Title: acetylornithine transaminase (LOC100798293) in Glycine max

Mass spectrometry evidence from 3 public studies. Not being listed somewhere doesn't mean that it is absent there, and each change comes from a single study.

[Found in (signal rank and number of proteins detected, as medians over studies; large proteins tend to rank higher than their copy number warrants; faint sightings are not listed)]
- seed — rank 1300 of 3500 (1 study)
- alternative protein food — rank 2200 of 4300 (1 study)
- leaf — rank 3600 of 7200 (1 study)